Wnk3 – Serine/threonine-protein kinase WNK3 in Mus musculus [Q80XP9]

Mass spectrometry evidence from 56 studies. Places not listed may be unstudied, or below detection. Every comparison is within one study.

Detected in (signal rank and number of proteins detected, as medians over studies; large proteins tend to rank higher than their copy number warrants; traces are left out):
• cortical GFP-negative cells	rank 800 of 4700 (1 study)
• femur	rank 2000 of 6200 (1 study)
• forearm bone	rank 2200 of 6400 (1 study)
• pelvis	rank 2100 of 6100 (1 study)
• testis	rank 2600 of 7800 (4 studies, 1500 to 4000)
• mini-oocytes	rank 2300 of 6000 (1 study)
• nucleus accumbens	rank 2500 of 5400 (1 study)
• striatum	rank 3200 of 7800 (3 studies, 2400 to 3400)
• cortical neurons (Mus musculus with West Nile virus)	rank 2800 of 4800 (1 study)
• CGR8 cells	rank 3200 of 6000 (1 study)
• cortical neurons	rank 3100 of 5500 (3 studies)
• embryonic stem cells	rank 3200 of 5700 (8 studies, middle half 2300 to 3800)
• midbrain	rank 3100 of 5100 (1 study)
• primary neurons	rank 4100 of 9200 (1 study)
• calvaria	rank 3000 of 4600 (1 study)
• brain	rank 4000 of 7700 (8 studies, middle half 2300 to 5100)
• gastruloids	rank 3500 of 5500 (1 study)
• thalamus	rank 4400 of 8800 (1 study)
• CD8+ T cells	rank 4400 of 7700 (1 study)
• hypothalamus	rank 4200 of 6700 (4 studies, 2700 to 4900)
• hippocampal neurons	rank 4600 of 8000 (1 study)
• hippocampus	rank 4600 of 7300 (5 studies, 1700 to 4700)
• cerebral cortex	rank 4700 of 7500 (2 studies, 4100 to 5400)
• MIN6 cells	rank 5100 of 8300 (1 study)
• IMG microglial cells	rank 5300 of 8300 (1 study)

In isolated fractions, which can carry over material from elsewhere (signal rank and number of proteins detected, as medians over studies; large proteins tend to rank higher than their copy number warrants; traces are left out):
• striatum, synaptosomes	rank 2300 of 7800 (1 study)

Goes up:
• serum/LIF steady state vs 2iL ground state, in mouse E14Tg2a embryonic stem cells: quantified only in SL steady state (n=3)
• 2iL to serum/LIF for 3 days vs 2iL, in mouse E14Tg2a embryonic stem cells: quantified only in SL day 3 (n=3)
• 2iL to serum/LIF for 7 days vs 2iL, in mouse E14Tg2a embryonic stem cells: quantified only in SL day 7 (n=3)
• Lsd1 knockout vs wild type, in mouse CCE embryonic stem cells: 1.4× (n=4)
• 4 weeks vs 1 week of age, in kidney of C57BL/6J mice: 1.8× (n=10)

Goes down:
• wild-type LSD1 rescue vs Lsd1 knockout, in mouse CCE embryonic stem cells: 1.3× (n=4)
• 72 h vs 0 h, in mouse embryonic stem cell-derived gastruloids: 2.4× (n=3)
• 96 h vs 0 h, in mouse embryonic stem cell-derived gastruloids: 2.1× (n=3)
• 120 h vs 0 h, in mouse embryonic stem cell-derived gastruloids: 1.8× (n=3)
• 48 h vs 0 h, in mouse embryonic stem cell-derived gastruloids: 2× (n=3)
• postnatal day 15 vs day 10, in oocytes isolated from mouse ovaries: quantified only in P10 (n=6)

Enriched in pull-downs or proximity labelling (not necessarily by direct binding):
• TH-Cre;Rosa26-TurboID biotinylated-protein pull-down vs wild-type without TurboID, in streptavidin pull-downs from brainstem of adult mice: quantified only in TurboID mice (n=3)

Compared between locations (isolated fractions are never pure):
• GFP-positive interneurons vs GFP-negative cells, both sham, in Mus musculus: 1.8× lower (n=6)

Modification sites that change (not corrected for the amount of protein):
• S1286 phosphorylation (V9GWU7): high KCl (56 mM, 5 min) vs low KCl (5.6 mM, 5 min), in cultured hippocampal neurons from mouse embryos (DIV21): 1.6× higher (n=4)
• S1550 phosphorylation (Q80XP9): 5 min of epiblast-like cell induction vs untreated, in mouse embryonic stem cells (E14TG2a) differentiated towards epiblast-like cells: 2.4× higher (n=4)
• S1550 phosphorylation (Q80XP9): 1 h of epiblast-like cell induction vs untreated, in mouse embryonic stem cells (E14TG2a) differentiated towards epiblast-like cells: 2.3× higher (n=4)
• S1550 phosphorylation (Q80XP9): 24 h of epiblast-like cell induction vs untreated, in mouse embryonic stem cells (E14TG2a) differentiated towards epiblast-like cells: 2.7× higher (n=4)
• S1553 phosphorylation (Q80XP9): 24 h of epiblast-like cell induction vs untreated, in mouse embryonic stem cells (E14TG2a) differentiated towards epiblast-like cells: 2.5× higher (n=4)
• S1585 phosphorylation (V9GWU7): etoposide (0.5 µM, 4 h) vs untreated, in mouse embryonic stem cells grown in SILAC medium: 1.7× lower (n=2)
• S1595 phosphorylation (Q80XP9): 4OHT induction of cRAF-ErT2 (2 h) vs non-induced, both with DMSO, in Erk1-knockout, Erk2-null mouse embryonic stem cells expressing analogue-sensitive Erk2 Q103A and inducible cRAF-ErT2: 1.7× higher (n=3)
• S1595 phosphorylation (Q80XP9): 1-NM-PP1 vs DMSO pretreatment, both with 4OHT induction, in Erk1-knockout, Erk2-null mouse embryonic stem cells expressing analogue-sensitive Erk2 Q103A and inducible cRAF-ErT2: 1.5× lower (n=3)
• S596 phosphorylation (Q80XP9): 6 h of epiblast-like cell induction vs untreated, in mouse embryonic stem cells (E14TG2a) differentiated towards epiblast-like cells: quantified only in 6 h (n=4)
• S674 phosphorylation (Q80XP9): LY2090314 (100 nM, 20 min) vs DMSO, in mouse 3T3-L1 adipocytes differentiated in culture: quantified only in DMSO control (n=4)
• T1037 phosphorylation (UID68393): 1 Gy X-rays vs unirradiated, 5 min after irradiation, in mouse IB10 embryonic stem cells: 2.5× lower (n=6)